# Pseudomonas putida oadA (Oxaloacetate decarboxylase, alpha subunit)

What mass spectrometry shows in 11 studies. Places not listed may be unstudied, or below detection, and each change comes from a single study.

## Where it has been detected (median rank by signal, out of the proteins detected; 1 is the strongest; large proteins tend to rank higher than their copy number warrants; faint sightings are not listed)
* cultured cells; no. 60 of 1900 (10 studies, middle half 42 to 69)

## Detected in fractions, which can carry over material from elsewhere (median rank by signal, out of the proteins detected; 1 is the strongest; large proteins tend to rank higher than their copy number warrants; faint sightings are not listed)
* cultured cells, membranes; no. 350 of 2400 (1 study)

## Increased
* membrane-enriched fraction of cultured Pseudomonas putida BIRD-1 ΔaepXVW mutant cells; 2-aminoethylphosphonate as sole phosphorus source vs low phosphate: 2.4× (n=3)
* Pseudomonas putida KT2440 isoprenol-producing CRISPRi strains; CRISPRi of PP_0813, PP_1769, PP_4189 vs control strain: 2× (n=3)
* genome-reduced Pseudomonas putida KT2440 SEM1.4 cells grown on acetate minimal medium; gacA E197K and fabB L77P double mutant vs parental strain, both grown in 100 mM acetate: 1.7× (n=4)

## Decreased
* Pseudomonas putida KT2440 wild-type strain cultures; acetate vs glucose as carbon source: 2.2× (n=3)
* cells of engineered Pseudomonas putida KT2440 strains; evolved strain LSM1 vs parental strain JE3692, both in high sugar mixture medium: 1.8× (n=4)
* cells of engineered Pseudomonas putida KT2440 strains; high sugar mixture vs glucose minimal medium, evolved strain LSM1: 1.8× (n=4)
* Pseudomonas putida KT2440 isoprenol-producing CRISPRi strains; CRISPRi of PP_0812, PP_4189 vs control strain: 1.9× (n=3)
* Pseudomonas putida KT2440 isoprenol-producing CRISPRi strains; CRISPRi of PP_0813, PP_0814, PP_1769 vs control strain: 1.8× (n=3)
* Pseudomonas putida KT2440 isoprenol-producing CRISPRi strains; CRISPRi of PP_0813, PP_0815, PP_1317 vs control strain: 1.5× (n=3)